Title: Cryptococcus neoformans CNAG_01137 – Aconitate hydratase, mitochondrial

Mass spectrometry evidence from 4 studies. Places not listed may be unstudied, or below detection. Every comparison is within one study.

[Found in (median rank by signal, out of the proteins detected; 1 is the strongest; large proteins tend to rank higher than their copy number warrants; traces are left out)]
cultured cells: #79 of 2700 (3 studies, 58 to 93)

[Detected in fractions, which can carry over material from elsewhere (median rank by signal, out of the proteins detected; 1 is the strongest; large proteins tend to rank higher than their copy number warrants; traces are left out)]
cultured cells, cytoplasm: #63 of 820 (1 study)

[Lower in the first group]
Cryptococcus neoformans serotype A strains cultured in YPD broth | hypervirulent isolate UgCl422 vs reference strain KN99α | 1.8x (n=4)